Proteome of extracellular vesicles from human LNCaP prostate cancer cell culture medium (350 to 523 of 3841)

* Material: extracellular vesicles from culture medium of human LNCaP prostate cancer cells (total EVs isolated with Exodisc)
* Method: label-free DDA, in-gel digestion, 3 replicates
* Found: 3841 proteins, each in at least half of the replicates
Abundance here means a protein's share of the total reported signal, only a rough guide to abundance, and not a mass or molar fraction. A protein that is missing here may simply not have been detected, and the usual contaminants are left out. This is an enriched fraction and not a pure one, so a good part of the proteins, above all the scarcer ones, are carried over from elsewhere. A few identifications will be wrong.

Vigilin (HDLBP): 0.04%, usual location: cytoplasm and nucleus; Lactadherin (MFGE8): 0.04%, usual location: membrane and secreted; Basigin (BSG): 0.04%, usual location: melanosome and cell membrane; ATP-dependent RNA helicase DDX39A (DDX39A): 0.039%, usual location: nucleus and cytoplasm; Probable ATP-dependent RNA helicase DDX17 (DDX17): 0.039%, usual location: nucleus and nucleolus; Peripheral plasma membrane protein CASK (CASK): 0.039%, usual location: nucleus and cytoplasm; Splicing factor 3B subunit 3 (SF3B3): 0.039%, usual location: nucleus; Isocitrate dehydrogenase [NADP], mitochondrial (IDH2): 0.039%, usual location: mitochondrion; Eukaryotic initiation factor 4A-II (EIF4A2): 0.039%; Septin-11 (SEPTIN11): 0.038%, usual location: cytoplasm and cytoskeleton; Importin-5 (IPO5): 0.038%, usual location: cytoplasm and nucleus; Serine/threonine-protein kinase TAO3 (TAOK3): 0.038%, usual location: cytoplasm and cell membrane; Secretory carrier-associated membrane protein 3 (SCAMP3): 0.038%, usual location: membrane.
Calpain-1 catalytic subunit (CAPN1): 0.038%, usual location: cytoplasm and cell membrane; 14-3-3 protein theta (YWHAQ): 0.038%, usual location: cytoplasm; Kinesin-1 heavy chain (KIF5B): 0.038%, usual location: cytoplasm and cytoskeleton; Prelamin-A/C (LMNA): 0.038%, usual location: nucleus and nucleoplasm; Nascent polypeptide-associated complex subunit alpha, muscle-specific form (NACA): 0.038%, usual location: cytoplasm and nucleus; Ubiquitin thioesterase OTUB1 (OTUB1): 0.038%, usual location: cytoplasm; Acyl-coenzyme A thioesterase MBLAC2 (MBLAC2): 0.038%, usual location: endoplasmic reticulum and cell membrane; Huntingtin-interacting protein 1-related protein (HIP1R): 0.038%, usual location: cytoplasm and perinuclear region; Protein phosphatase 1 regulatory subunit 7 (PPP1R7): 0.038%, usual location: nucleus; 26S proteasome non-ATPase regulatory subunit 3 (PSMD3): 0.038%; Immunoglobulin lambda-like polypeptide 5 (IGLL5): 0.038%, usual location: secreted; Nucleoside diphosphate kinase A (NME1): 0.038%, usual location: cytoplasm and nucleus; Serine/threonine-protein phosphatase 2A catalytic subunit alpha isoform (PPP2CA): 0.037%, usual location: cytoplasm and nucleus.
Eukaryotic translation initiation factor 3 subunit B (EIF3B): 0.037%, usual location: cytoplasm and stress granule; 14-3-3 protein zeta/delta (YWHAZ): 0.037%, usual location: cytoplasm and melanosome; Gamma-enolase (ENO2): 0.037%, usual location: cytoplasm and cell membrane; Tissue factor pathway inhibitor (TFPI): 0.037%, usual location: secreted and microsome membrane; Inosine-5'-monophosphate dehydrogenase 2 (IMPDH2): 0.037%, usual location: cytoplasm and nucleus; Mitochondrial inner membrane m-AAA protease component AFG3L2 (AFG3L2): 0.037%, usual location: mitochondrion; Eukaryotic translation initiation factor 3 subunit E (EIF3E): 0.037%, usual location: cytoplasm and nucleus; Small ribosomal subunit protein uS10 (RPS20): 0.036%, usual location: cytoplasm; Acetyl-CoA carboxylase 1 (ACACA): 0.036%, usual location: cytoplasm and cytosol; Lysosomal acid glucosylceramidase (GBA1): 0.036%, usual location: lysosome; Eukaryotic translation initiation factor 3 subunit I (EIF3I): 0.036%, usual location: cytoplasm; Hexokinase-1 (HK1): 0.035%, usual location: mitochondrion and cytoplasm; Leucine-rich PPR motif-containing protein, mitochondrial (LRPPRC): 0.035%, usual location: mitochondrion and nucleus.
STEAP1 protein (STEAP1): 0.035%, usual location: endosome membrane and cell membrane; ATP-dependent RNA helicase DDX19A (DDX19A): 0.035%, usual location: cytoplasm and nucleus; Valine--tRNA ligase (VARS1): 0.035%; E3 UFM1-protein ligase 1 (UFL1): 0.035%, usual location: endoplasmic reticulum and cytoplasm; Peroxisomal multifunctional enzyme type 2 (HSD17B4): 0.035%, usual location: peroxisome; E3 ubiquitin-protein ligase RNF213 (RNF213): 0.035%, usual location: cytoplasm and cytosol; Eukaryotic translation initiation factor 3 subunit L (EIF3L): 0.034%, usual location: cytoplasm; Lysophospholipase-like protein 1 (LYPLAL1): 0.034%, usual location: cytoplasm and cytosol; Regulator of nonsense transcripts 1 (UPF1): 0.034%, usual location: cytoplasm and p-body; Serrate RNA effector molecule homolog (SRRT): 0.034%, usual location: nucleus and nucleoplasm; Tubulin--tyrosine ligase-like protein 12 (TTLL12): 0.034%, usual location: cytoplasm and midbody; Coatomer subunit delta (ARCN1): 0.034%, usual location: cytoplasm and Golgi; Inositol monophosphatase 1 (IMPA1): 0.034%, usual location: cytoplasm.
Amidophosphoribosyltransferase (PPAT): 0.034%; Transportin-1 (TNPO1): 0.034%, usual location: cytoplasm and nucleus; Integrin beta-1 (ITGB1): 0.033%, usual location: cell membrane and cell projection; 26S proteasome non-ATPase regulatory subunit 14 (PSMD14): 0.033%; Small ribosomal subunit protein uS8 (RPS15A): 0.033%, usual location: cytoplasm and nucleus; Ras-related protein Rap-2b (RAP2B): 0.033%, usual location: recycling endosome membrane; Complement factor B (CFB): 0.033%, usual location: secreted and cell surface; Amino acid transporter heavy chain SLC3A2 (SLC3A2): 0.033%, usual location: apical cell membrane and cell membrane; Elongation factor 1-alpha 2 (EEF1A2): 0.033%, usual location: endoplasmic reticulum; Protein disulfide-isomerase A6 (PDIA6): 0.033%, usual location: endoplasmic reticulum and cell membrane; Nuclear mitotic apparatus protein 1 (NUMA1): 0.033%, usual location: nucleus and nucleoplasm; UDP-glucose 6-dehydrogenase (UGDH): 0.033%; Protein diaphanous homolog 1 (DIAPH1): 0.033%, usual location: cell membrane and cell projection.
Soluble calcium-activated nucleotidase 1 (CANT1): 0.033%, usual location: endoplasmic reticulum and Golgi; eIF5-mimic protein 2 (BZW1): 0.032%; Nucleosome assembly protein 1-like 1 (NAP1L1): 0.032%, usual location: nucleus and melanosome; Lysine--tRNA ligase (KARS1): 0.032%, usual location: cytoplasm and cytosol; Ubiquitin carboxyl-terminal hydrolase 14 (USP14): 0.032%, usual location: cytoplasm and cell membrane; Septin-2 (SEPTIN2): 0.032%, usual location: cytoplasm and cytoskeleton; Succinate--CoA ligase [GDP-forming] subunit beta, mitochondrial (SUCLG2): 0.032%, usual location: mitochondrion; Protein arginine N-methyltransferase 1 (PRMT1): 0.032%, usual location: nucleus and nucleoplasm; Proliferating cell nuclear antigen (PCNA): 0.032%, usual location: nucleus; Reticulon-4 (RTN4): 0.031%, usual location: endoplasmic reticulum and cell membrane; Very long-chain specific acyl-CoA dehydrogenase, mitochondrial (ACADVL): 0.031%, usual location: mitochondrion; Alpha-centractin (ACTR1A): 0.031%, usual location: cytoplasm and cytoskeleton; Serine/threonine-protein phosphatase PP1-alpha catalytic subunit (PPP1CA): 0.031%, usual location: cytoplasm and nucleus.
Glyoxylate reductase/hydroxypyruvate reductase (GRHPR): 0.031%; Phosphopentomutase (PGM2): 0.031%, usual location: cytoplasm and cytosol; Phospholipid scramblase 3 (PLSCR3): 0.031%, usual location: mitochondrion and nucleus; Importin-7 (IPO7): 0.031%, usual location: cytoplasm and nucleus; Small COPII coat GTPase SAR1A (SAR1A): 0.031%, usual location: endoplasmic reticulum and Golgi; EH domain-containing protein 4 (EHD4): 0.031%, usual location: early endosome membrane and recycling endosome membrane; Dihydropyrimidinase-related protein 2 (DPYSL2): 0.031%, usual location: cytoplasm and cytosol; Large ribosomal subunit protein uL30 (RPL7): 0.031%, usual location: cytoplasm; Glutaminase kidney isoform, mitochondrial (GLS): 0.031%, usual location: mitochondrion and cytoplasm; Eukaryotic translation initiation factor 4 gamma 1 (EIF4G1): 0.031%, usual location: cytoplasm and nucleus; Small ribosomal subunit protein uS4 (RPS9): 0.031%, usual location: cytoplasm and nucleus; Collagen alpha-1(VI) chain (COL6A1): 0.031%, usual location: secreted and extracellular space; Cathepsin F (CTSF): 0.031%, usual location: lysosome.
Dual specificity mitogen-activated protein kinase kinase 1 (MAP2K1): 0.03%, usual location: cytoplasm and cytoskeleton; Eukaryotic translation initiation factor 2 subunit 3 (EIF2S3): 0.03%, usual location: cytoplasm and cytosol; Ras-related protein Rab-5C (RAB5C): 0.03%, usual location: cell membrane and early endosome membrane; ADP-ribosylhydrolase ARH3 (ADPRS): 0.03%, usual location: nucleus and cytoplasm; Protein O-GlcNAcase (OGA): 0.03%, usual location: nucleus and cytoplasm; Ras GTPase-activating-like protein IQGAP1 (IQGAP1): 0.03%, usual location: cell membrane and nucleus; Basal cell adhesion molecule (BCAM): 0.03%, usual location: cell membrane; WD repeat and HMG-box DNA-binding protein 1 (WDHD1): 0.03%, usual location: nucleus and nucleoplasm; Ubiquitin carboxyl-terminal hydrolase 9X (USP9X): 0.029%, usual location: cytoplasm and cytosol; Small ribosomal subunit protein uS5 (RPS2): 0.029%, usual location: cytoplasm and nucleus; S-formylglutathione hydrolase (ESD): 0.029%, usual location: cytoplasm and cytoplasmic vesicle; Metalloproteinase inhibitor 1 (TIMP1): 0.029%, usual location: secreted; Moesin (MSN): 0.029%, usual location: cell membrane and cytoplasm.
Leucine--tRNA ligase, cytoplasmic (LARS1): 0.028%, usual location: cytoplasm; Large ribosomal subunit protein mL43 (MRPL43): 0.028%, usual location: mitochondrion; Septin-9 (SEPTIN9): 0.028%, usual location: cytoplasm and cytoskeleton; Adhesion G-protein coupled receptor G6 (ADGRG6): 0.028%, usual location: cell membrane; Kinesin light chain 1 (KLC1): 0.028%, usual location: cell projection and growth cone; Lysosomal alpha-glucosidase (GAA): 0.028%, usual location: lysosome; COP9 signalosome complex subunit 7a (COPS7A): 0.028%, usual location: cytoplasm and nucleus; Arginase-1 (ARG1): 0.028%, usual location: cytoplasm and cytoplasmic granule; Plastin-3 (PLS3): 0.028%, usual location: cytoplasm; DNA damage-binding protein 1 (DDB1): 0.028%, usual location: cytoplasm and nucleus; Calsyntenin-3 (CLSTN3): 0.028%, usual location: postsynaptic cell membrane and endoplasmic reticulum; Replication protein A 70 kDa DNA-binding subunit (RPA1): 0.028%, usual location: nucleus and pml body; 45 kDa calcium-binding protein (SDF4): 0.028%, usual location: Golgi and cytoplasm.
Large ribosomal subunit protein uL5 (RPL11): 0.028%, usual location: nucleus and nucleolus; Aspartate aminotransferase, mitochondrial (GOT2): 0.028%, usual location: mitochondrion and cell membrane; Zinc-alpha-2-glycoprotein (AZGP1): 0.027%, usual location: secreted; Complement component 1 Q subcomponent-binding protein, mitochondrial (C1QBP): 0.027%, usual location: mitochondrion and nucleus; Farnesyl pyrophosphate synthase (FDPS): 0.027%, usual location: cytoplasm; ADP/ATP translocase 2 (SLC25A5): 0.027%, usual location: mitochondrion and membrane; Mitogen-activated protein kinase 1 (MAPK1): 0.027%, usual location: cytoplasm and cytoskeleton; Dolichyl-diphosphooligosaccharide--protein glycosyltransferase subunit 1 (RPN1): 0.027%, usual location: endoplasmic reticulum and melanosome; Phosphatidylethanolamine-binding protein 1 (PEBP1): 0.027%, usual location: cytoplasm; Omega-amidase NIT2 (NIT2): 0.027%, usual location: cytoplasm; ADP-ribosylation factor 4 (ARF4): 0.027%, usual location: Golgi and membrane; Septin-7 (SEPTIN7): 0.027%, usual location: cytoplasm and chromosome; Eukaryotic translation initiation factor 2 subunit 1 (EIF2S1): 0.027%, usual location: cytoplasm and stress granule.
Utrophin (UTRN): 0.027%, usual location: postsynaptic cell membrane and cytoplasm; Serine/threonine-protein kinase mTOR (MTOR): 0.027%, usual location: lysosome and endoplasmic reticulum; Transcriptional activator protein Pur-alpha (PURA): 0.027%, usual location: nucleus; Hsp90 co-chaperone Cdc37 (CDC37): 0.027%, usual location: cytoplasm; Golgin subfamily B member 1 (GOLGB1): 0.027%, usual location: Golgi; Non-selective voltage-gated ion channel VDAC1 (VDAC1): 0.027%, usual location: mitochondrion and cell membrane; Endoplasmic reticulum-Golgi intermediate compartment protein 1 (ERGIC1): 0.027%, usual location: endoplasmic reticulum and Golgi; Multivesicular body subunit 12B (MVB12B): 0.026%, usual location: endosome and late endosome membrane; NEDD8-conjugating enzyme Ubc12 (UBE2M): 0.026%; Ras-related protein Rab-1A (RAB1A): 0.026%, usual location: Golgi and endoplasmic reticulum; Plastin-2 (LCP1): 0.026%, usual location: cytoplasm and cytoskeleton; Actin-related protein 2 (ACTR2): 0.026%, usual location: cytoplasm and cytoskeleton; Methionine--tRNA ligase, cytoplasmic (MARS1): 0.026%, usual location: cytoplasm and cytosol.
Hsc70-interacting protein (ST13): 0.026%, usual location: cytoplasm; RNA-binding protein RO60 (RO60): 0.026%, usual location: cytoplasm; Poly(rC)-binding protein 2 (PCBP2): 0.026%, usual location: nucleus and cytoplasm; Proteasome adapter and scaffold protein ECM29 (ECPAS): 0.026%, usual location: endoplasmic reticulum and endosome; Actin-related protein 2/3 complex subunit 2 (ARPC2): 0.026%, usual location: cytoplasm and cytoskeleton; N-acetylneuraminate-9-phosphate synthase (NANS): 0.026%; Histidine--tRNA ligase, cytoplasmic (HARS1): 0.026%, usual location: cytoplasm; Endoplasmic reticulum resident protein 44 (ERP44): 0.025%, usual location: endoplasmic reticulum; Carboxypeptidase B2 (CPB2): 0.025%, usual location: secreted; 14-3-3 protein beta/alpha (YWHAB): 0.025%, usual location: cytoplasm and melanosome; Striatin (STRN): 0.025%, usual location: cytoplasm and membrane; COP9 signalosome complex subunit 1 (GPS1): 0.025%, usual location: cytoplasm and nucleus; cAMP-dependent protein kinase type II-alpha regulatory subunit (PRKAR2A): 0.025%, usual location: cytoplasm and cell membrane.
Glutathione synthetase (GSS): 0.025%; Beta-mannosidase (MANBA): 0.025%, usual location: lysosome; Clusterin (CLU): 0.025%, usual location: secreted and cytoplasm; Translin (TSN): 0.025%, usual location: cytoplasm and nucleus; Actin-related protein 2/3 complex subunit 4 (ARPC4): 0.025%, usual location: cytoplasm and cytoskeleton; Phosphatidylinositol-3-phosphatase SAC1 (SACM1L): 0.025%, usual location: endoplasmic reticulum and Golgi; Lactoylglutathione lyase (GLO1): 0.025%; Nucleoprotein TPR (TPR): 0.024%, usual location: nucleus and nuclear pore complex; Early endosome antigen 1 (EEA1): 0.024%, usual location: cytoplasm and early endosome membrane; Mitotic checkpoint protein BUB3 (BUB3): 0.024%, usual location: nucleus and chromosome; Cyclin-dependent kinase 1 (CDK1): 0.024%, usual location: nucleus and cytoplasm; Disintegrin and metalloproteinase domain-containing protein 15 (ADAM15): 0.024%, usual location: endomembrane system and cell junction; Acetyl-CoA acetyltransferase, mitochondrial (ACAT1): 0.024%, usual location: mitochondrion.
General transcription factor II-I (GTF2I): 0.024%, usual location: cytoplasm and nucleus; Inorganic pyrophosphatase 2, mitochondrial (PPA2): 0.024%, usual location: mitochondrion; Catenin delta-1 (CTNND1): 0.024%, usual location: cell junction and adherens junction; GMP synthase [glutamine-hydrolyzing] (GMPS): 0.024%, usual location: cytoplasm and cytosol; Tyrosine--tRNA ligase, cytoplasmic (YARS1): 0.024%, usual location: cytoplasm and nucleus.